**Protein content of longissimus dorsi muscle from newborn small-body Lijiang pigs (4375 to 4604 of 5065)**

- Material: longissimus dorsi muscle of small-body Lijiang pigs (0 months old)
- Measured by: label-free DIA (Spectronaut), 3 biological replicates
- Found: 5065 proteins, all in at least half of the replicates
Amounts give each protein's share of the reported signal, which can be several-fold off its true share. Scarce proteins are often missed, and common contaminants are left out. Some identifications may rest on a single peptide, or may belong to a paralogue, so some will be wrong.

| gene | name | abundance (ppm) | detected in |
| --- | --- | --- | --- |
| KLC2 | kinesin light chain 2 | 6.8 | 3/3 |
| VPS39 | VPS39 subunit of HOPS complex | 6.8 | 3/3 |
| WDR26 | WD repeat domain 26 | 6.8 | 3/3 |
| SLC25A22 | solute carrier family 25 member 22 | 6.8 | 3/3 |
| MYL7 | Myosin regulatory light chain 2, atrial isoform | 6.8 | 3/3 |
| MFAP1 | microfibril associated protein 1 | 6.8 | 3/3 |
| SLC35F6 | solute carrier family 35 member F6 | 6.8 | 3/3 |
| ENSSSCP00000002207.3 |  | 6.8 | 3/3 |
| RFX1 | regulatory factor X1 | 6.8 | 3/3 |
| ENSSSCP00000080752.1 |  | 6.8 | 3/3 |
| NUP43 | nucleoporin 43 | 6.8 | 3/3 |
| ENSSSCP00000016605.4 |  | 6.8 | 3/3 |
| GNE | glucosamine (UDP-N-acetyl)-2-epimerase/N-acetylmannosamine kinase | 6.7 | 3/3 |
| FSTL1 | follistatin like 1 | 6.7 | 3/3 |
| GPCPD1 | glycerophosphocholine phosphodiesterase 1 | 6.7 | 3/3 |
| MED21 | mediator complex subunit 21 | 6.7 | 3/3 |
| CASK | calcium/calmodulin dependent serine protein kinase | 6.7 | 3/3 |
| RFK | riboflavin kinase | 6.7 | 3/3 |
| GPN1 | GPN-loop GTPase 1 | 6.7 | 3/3 |
| NCOA1 | nuclear receptor coactivator 1 | 6.7 | 3/3 |
| PIR | pirin | 6.7 | 3/3 |
| EXOSC10 | exosome component 10 | 6.7 | 3/3 |
| EPM2AIP1 | EPM2A interacting protein 1 | 6.7 | 3/3 |
| OTULIN | OTU deubiquitinase with linear linkage specificity | 6.7 | 3/3 |
| ACSL4 | acyl-CoA synthetase long chain family member 4 | 6.7 | 3/3 |
| PALS2 | protein associated with LIN7 2, MAGUK p55 family member | 6.7 | 3/3 |
| DNAJC7 | DnaJ heat shock protein family (Hsp40) member C7 | 6.7 | 3/3 |
| RRS1 | ribosome biosis regulator 1 homolog | 6.7 | 3/3 |
| RBBP5 | RB binding protein 5, histone lysine methyltransferase complex subunit | 6.7 | 3/3 |
| LSMEM1 | leucine rich single-pass membrane protein 1 | 6.7 | 3/3 |
| ALG12 | ALG12 alpha-1,6-mannosyltransferase | 6.7 | 3/3 |
| GM2A | ganglioside GM2 activator | 6.7 | 3/3 |
| CNEP1R1 | CTD nuclear envelope phosphatase 1 regulatory subunit 1 | 6.6 | 3/3 |
| LTBP2 | latent transforming growth factor beta binding protein 2 | 6.6 | 3/3 |
| BCAS1 | brain enriched myelin associated protein 1 | 6.6 | 3/3 |
| IRF3 | interferon regulatory factor 3 | 6.6 | 3/3 |
| MTARC1 | mitochondrial amidoxime reducing component 1 | 6.6 | 3/3 |
| GLYCTK | glycerate kinase | 6.6 | 3/3 |
| RABL3 | RAB, member of RAS onco family like 3 | 6.6 | 3/3 |
| GHDC | GH3 domain containing | 6.6 | 3/3 |
| CD163 | CD163 molecule | 6.6 | 3/3 |
| ERLEC1 | endoplasmic reticulum lectin 1 | 6.6 | 3/3 |
| NAF1 | nuclear assembly factor 1 ribonucleoprotein | 6.6 | 3/3 |
| ARSB | arylsulfatase B | 6.6 | 3/3 |
| AP3S1 | adaptor related protein complex 3 subunit sigma 1 | 6.6 | 3/3 |
| ENSSSCP00000000642.5 |  | 6.6 | 3/3 |
| FRAS1 | Fraser extracellular matrix complex subunit 1 | 6.6 | 3/3 |
| IGFBP7 | insulin like growth factor binding protein 7 | 6.6 | 3/3 |
| WDR43 | WD repeat domain 43 | 6.6 | 3/3 |
| METTL3 | methyltransferase 3, N6-adenosine-methyltransferase complex catalytic subunit | 6.6 | 3/3 |
| ZCCHC8 | zinc finger CCHC-type containing 8 | 6.5 | 3/3 |
| RHAG | Rh associated glycoprotein | 6.5 | 2/3 |
| ENSSSCP00000043700.3 | TSC22 domain family member 1 | 6.5 | 3/3 |
| KPNA5 | karyopherin subunit alpha 5 | 6.5 | 3/3 |
| POLR3A | RNA polymerase III subunit A | 6.5 | 3/3 |
| SSRP1 | structure specific recognition protein 1 | 6.5 | 3/3 |
| TMF1 | TATA element modulatory factor 1 | 6.5 | 3/3 |
| DTD2 | D-aminoacyl-tRNA deacylase 2 | 6.5 | 3/3 |
| EXOC1 | exocyst complex component 1 | 6.5 | 3/3 |
| UPF2 | UPF2 regulator of nonsense mediated mRNA decay | 6.5 | 3/3 |
| PPP1R3F | protein phosphatase 1 regulatory subunit 3F | 6.5 | 3/3 |
| GNPNAT1 | glucosamine-phosphate N-acetyltransferase 1 | 6.5 | 3/3 |
| PRCP | prolylcarboxypeptidase | 6.5 | 3/3 |
| PALS1 | protein associated with LIN7 1, MAGUK p55 family member | 6.5 | 3/3 |
| PIGL | phosphatidylinositol glycan anchor biosynthesis class L | 6.5 | 3/3 |
| RETREG2 | reticulophagy regulator family member 2 | 6.5 | 3/3 |
| CAPN7 | calpain 7 | 6.5 | 3/3 |
| CCDC102A | coiled-coil domain containing 102A | 6.5 | 2/3 |
| ENSSSCP00000054642.2 |  | 6.5 | 3/3 |
| RAB9A | RAB9A, member RAS onco family | 6.5 | 3/3 |
| ASB16 | ankyrin repeat and SOCS box containing 16 | 6.4 | 3/3 |
| HTATSF1 | HIV-1 Tat specific factor 1 | 6.4 | 3/3 |
| AP3D1 | adaptor related protein complex 3 subunit delta 1 | 6.4 | 3/3 |
| PARG | poly(ADP-ribose) glycohydrolase | 6.4 | 3/3 |
| TBC1D9B | TBC1 domain family member 9B | 6.4 | 3/3 |
| TRAM1 | translocation associated membrane protein 1 | 6.4 | 3/3 |
| PLCB3 | phospholipase C beta 3 | 6.4 | 3/3 |
| TRMT1L | tRNA methyltransferase 1 like | 6.4 | 3/3 |
| XIAP | X-linked inhibitor of apoptosis | 6.4 | 3/3 |
| CREBBP | CREB binding protein | 6.4 | 3/3 |
| RAB3A | RAB3A, member RAS onco family | 6.4 | 3/3 |
| FTSJ3 | FtsJ RNA 2'-O-methyltransferase 3 | 6.4 | 3/3 |
| ZFYVE16 | zinc finger FYVE-type containing 16 | 6.4 | 3/3 |
| N6AMT1 | N-6 adenine-specific DNA methyltransferase 1 | 6.4 | 3/3 |
| FBXO40 | F-box protein 40 | 6.4 | 3/3 |
| SCIN | scinderin | 6.4 | 3/3 |
| COG6 | component of oligomeric golgi complex 6 | 6.4 | 3/3 |
| PELP1 | proline, glutamate and leucine rich protein 1 | 6.3 | 3/3 |
| MEPCE | methylphosphate capping enzyme | 6.3 | 3/3 |
| TPRG1L | tumor protein p63 regulated 1 like | 6.3 | 3/3 |
| PPOX | protoporphyrinogen oxidase | 6.3 | 3/3 |
| LLGL1 | LLGL scribble cell polarity complex component 1 | 6.3 | 3/3 |
| PPP1R21 | protein phosphatase 1 regulatory subunit 21 | 6.3 | 3/3 |
| ZNF326 | zinc finger protein 326 | 6.3 | 3/3 |
| TSC22D2 | TSC22 domain family member 2 | 6.3 | 3/3 |
| ASB4 | ankyrin repeat and SOCS box containing 4 | 6.3 | 3/3 |
| COL28A1 | collagen type XXVIII alpha 1 chain | 6.3 | 3/3 |
| CDK16 | cyclin dependent kinase 16 | 6.3 | 3/3 |
| ENSSSCP00000066583.2 | golgin A4 | 6.3 | 3/3 |
| HSDL1 | hydroxysteroid dehydrogenase like 1 | 6.3 | 3/3 |
| SLU7 | SLU7 homolog, splicing factor | 6.2 | 3/3 |
| PLIN1 | perilipin 1 | 6.2 | 3/3 |
| MTPAP | mitochondrial poly(A) polymerase | 6.2 | 3/3 |
| HMGCS1 | 3-hydroxy-3-methylglutaryl-CoA synthase 1 | 6.2 | 3/3 |
| BUD23 | BUD23 rRNA methyltransferase and ribosome maturation factor | 6.2 | 3/3 |
| MKRN2 | makorin ring finger protein 2 | 6.2 | 3/3 |
| CADM1 | cell adhesion molecule 1 | 6.2 | 3/3 |
| TMEM245 | transmembrane protein 245 | 6.2 | 3/3 |
| PGPEP1 | pyroglutamyl-peptidase I | 6.2 | 3/3 |
| DHX29 | DExH-box helicase 29 | 6.2 | 3/3 |
| USP48 | ubiquitin specific peptidase 48 | 6.2 | 3/3 |
| MTR | 5-methyltetrahydrofolate-homocysteine methyltransferase | 6.2 | 3/3 |
| INSR | insulin receptor | 6.2 | 3/3 |
| NFKBIA | NF-kappa-B inhibitor alpha | 6.2 | 3/3 |
| GMPR2 | guanosine monophosphate reductase 2 | 6.1 | 3/3 |
| FAT4 | FAT atypical cadherin 4 | 6.1 | 3/3 |
| PRORP | protein only RNase P catalytic subunit | 6.1 | 3/3 |
| STUM | stum, mechanosensory transduction mediator homolog | 6.1 | 3/3 |
| NOL6 | nucleolar protein 6 | 6.1 | 3/3 |
| RNF20 | ring finger protein 20 | 6.1 | 3/3 |
| C8A | complement C8 alpha chain | 6.1 | 3/3 |
| PPFIA1 | PTPRF interacting protein alpha 1 | 6.1 | 3/3 |
| ENSSSCP00000074097.1 |  | 6.1 | 3/3 |
| DYNLT1 | dynein light chain Tctex-type 1 | 6.1 | 3/3 |
| MED10 | mediator complex subunit 10 | 6.1 | 3/3 |
| RABAC1 | Rab acceptor 1 | 6.1 | 3/3 |
| EIF4E3 | eukaryotic translation initiation factor 4E family member 3 | 6.1 | 3/3 |
| ENSSSCP00000004484.3 | heme binding protein 2 | 6.1 | 3/3 |
| ENSSSCP00000071951.2 |  | 6 | 3/3 |
| ENSSSCP00000000794.4 |  | 6 | 3/3 |
| ZHX2 | zinc fingers and homeoboxes 2 | 6 | 3/3 |
| CEP41 | centrosomal protein 41 | 6 | 3/3 |
| ELMO2 | engulfment and cell motility 2 | 6 | 3/3 |
| NPL | N-acetylneuraminate pyruvate lyase | 6 | 3/3 |
| BAIAP2 | BAR/IMD domain containing adaptor protein 2 | 6 | 3/3 |
| RECQL | RecQ like helicase | 6 | 3/3 |
| CDC73 | cell division cycle 73 | 6 | 3/3 |
| VPS11 | VPS11 core subunit of CORVET and HOPS complexes | 6 | 3/3 |
| VRK2 | VRK serine/threonine kinase 2 | 6 | 3/3 |
| PSIP1 | PC4 and SFRS1 interacting protein 1 | 6 | 3/3 |
| OTUD1 | OTU deubiquitinase 1 | 6 | 2/3 |
| RRP1 | ribosomal RNA processing 1 | 6 | 3/3 |
| TRIP6 | thyroid hormone receptor interactor 6 | 6 | 3/3 |
| NAT10 | N-acetyltransferase 10 | 6 | 3/3 |
| TENM3 | teneurin transmembrane protein 3 | 6 | 3/3 |
| GALE | UDP-galactose-4-epimerase | 5.9 | 3/3 |
| MIOS | meiosis regulator for oocyte development | 5.9 | 3/3 |
| DIP2B | disco interacting B | 5.9 | 3/3 |
| BID | BH3-interacting domain death agonist | 5.9 | 3/3 |
| RAB8A | RAB8A, member RAS onco family | 5.9 | 3/3 |
| STK11 | serine/threonine kinase 11 | 5.9 | 3/3 |
| GGA3 | golgi associated, gamma adaptin ear containing, ARF binding protein 3 | 5.9 | 3/3 |
| TMEM209 | transmembrane protein 209 | 5.9 | 3/3 |
| LSM14B | LSM family member 14B | 5.9 | 3/3 |
| MARK2 | microtubule affinity regulating kinase 2 | 5.9 | 3/3 |
| DDX56 | DEAD-box helicase 56 | 5.9 | 3/3 |
| FAM120C | family with sequence similarity 120C | 5.9 | 3/3 |
| PUS7 | pseudouridine synthase 7 | 5.9 | 3/3 |
| SNX4 | sorting nexin 4 | 5.8 | 3/3 |
| TPST1 | tyrosylprotein sulfotransferase 1 | 5.8 | 3/3 |
| DMTN | dematin actin binding protein | 5.8 | 3/3 |
| NDUFAF5 | NADH:ubiquinone oxidoreductase complex assembly factor 5 | 5.8 | 3/3 |
| ZFR | zinc finger RNA binding protein | 5.8 | 3/3 |
| ANO10 | anoctamin 10 | 5.8 | 3/3 |
| TRAPPC8 | trafficking protein particle complex subunit 8 | 5.8 | 3/3 |
| BAG4 | BAG cochaperone 4 | 5.8 | 3/3 |
| RAB28 | RAB28, member RAS onco family | 5.8 | 3/3 |
| ENSSSCP00000031017.3 |  | 5.8 | 3/3 |
| UBE2E2 | ubiquitin conjugating enzyme E2 E2 | 5.8 | 3/3 |
| STAMBP | STAM binding protein | 5.8 | 3/3 |
| SACM1L | SAC1 like phosphatidylinositide phosphatase | 5.8 | 3/3 |
| IPO11 | importin 11 | 5.8 | 3/3 |
| EHMT2 | euchromatic histone lysine methyltransferase 2 | 5.8 | 3/3 |
| ZC3H7A | zinc finger CCCH-type containing 7A | 5.7 | 3/3 |
| ENSSSCP00000038191.1 | ral transcription factor IIIC subunit 5 | 5.7 | 3/3 |
| GATAD2B | GATA zinc finger domain containing 2B | 5.7 | 3/3 |
| TRAPPC2 |  | 5.7 | 3/3 |
| FTO | FTO alpha-ketoglutarate dependent dioxygenase | 5.7 | 3/3 |
| BRCC3 | BRCA1/BRCA2-containing complex subunit 3 | 5.7 | 3/3 |
| HDAC4 | histone deacetylase 4 | 5.7 | 3/3 |
| STAT6 | signal transducer and activator of transcription 6 | 5.7 | 3/3 |
| WAPL | WAPL cohesin release factor | 5.7 | 3/3 |
| ENSSSCP00000044747.2 |  | 5.7 | 3/3 |
| AASDHPPT | aminoadipate-semialdehyde dehydrogenase-phosphopantetheinyl transferase | 5.7 | 3/3 |
| PIGT | phosphatidylinositol glycan anchor biosynthesis class T | 5.7 | 3/3 |
| ENSSSCP00000046727.3 |  | 5.7 | 3/3 |
| TMEM106B | transmembrane protein 106B | 5.7 | 3/3 |
| ANAPC4 | anaphase promoting complex subunit 4 | 5.6 | 3/3 |
| SPTLC1 | serine palmitoyltransferase long chain base subunit 1 | 5.6 | 3/3 |
| XPO4 | exportin 4 | 5.6 | 3/3 |
| MED4 | mediator complex subunit 4 | 5.6 | 3/3 |
| SLAIN2 | SLAIN motif family member 2 | 5.6 | 3/3 |
| SPATA5 | spermatosis associated 5 | 5.6 | 3/3 |
| TRIM25 | tripartite motif containing 25 | 5.6 | 3/3 |
| PLEKHA2 | pleckstrin homology domain containing A2 | 5.6 | 3/3 |
| PCID2 | PCI domain containing 2 | 5.6 | 3/3 |
| PGLYRP2 | peptidoglycan recognition protein 2 | 5.6 | 3/3 |
| RGMA | repulsive guidance molecule BMP co-receptor a | 5.6 | 3/3 |
| SPRYD7 | SPRY domain containing 7 | 5.6 | 3/3 |
| DCAF11 | DDB1 and CUL4 associated factor 11 | 5.6 | 3/3 |
| RGL2 | ral guanine nucleotide dissociation stimulator like 2 | 5.5 | 3/3 |
| PNO1 | partner of NOB1 homolog | 5.5 | 3/3 |
| PHC2 | polyhomeotic homolog 2 | 5.5 | 3/3 |
| RNF25 | ring finger protein 25 | 5.5 | 3/3 |
| RAB34 | Ras-related protein Rab-34 | 5.5 | 3/3 |
| C1orf198 | chromosome 14 C1orf198 homolog | 5.5 | 3/3 |
| PATL1 | PAT1 homolog 1, processing body mRNA decay factor | 5.5 | 3/3 |
| CTDP1 | CTD phosphatase subunit 1 | 5.5 | 3/3 |
| GAS7 | growth arrest specific 7 | 5.5 | 3/3 |
| DTYMK | deoxythymidylate kinase | 5.5 | 3/3 |
| ENSSSCP00000076123.1 |  | 5.5 | 3/3 |
| ZBTB20 | zinc finger and BTB domain containing 20 | 5.5 | 3/3 |
| FHL5 | four and a half LIM domains 5 | 5.5 | 3/3 |
| DBR1 | debranching RNA lariats 1 | 5.5 | 3/3 |
| HPF1 | histone PARylation factor 1 | 5.5 | 3/3 |
| POLR3C | RNA polymerase III subunit C | 5.5 | 3/3 |
| EHBP1 | EH domain binding protein 1 | 5.5 | 3/3 |
| SHC1 | SHC adaptor protein 1 | 5.5 | 3/3 |
| KTI12 | KTI12 chromatin associated homolog | 5.5 | 3/3 |
| UBXN6 | UBX domain protein 6 | 5.5 | 3/3 |
| PARD3 | par-3 family cell polarity regulator | 5.4 | 3/3 |
| NUP188 | nucleoporin 188 | 5.4 | 3/3 |
| ENSSSCP00000048127.1 | lysophosphatidic acid receptor 1 | 5.4 | 3/3 |
| ENSSSCP00000004735.2 | forkhead box O3 | 5.4 | 3/3 |
| VAC14 | VAC14 component of PIKFYVE complex | 5.4 | 3/3 |
| PEX5 | peroxisomal biosis factor 5 | 5.4 | 3/3 |
| CCNY | cyclin Y | 5.4 | 3/3 |
| ASCC3 | activating signal cointegrator 1 complex subunit 3 | 5.4 | 3/3 |
| SPECC1L | sperm antigen with calponin homology and coiled-coil domains 1 like | 5.4 | 3/3 |
| WDR47 | WD repeat domain 47 | 5.4 | 3/3 |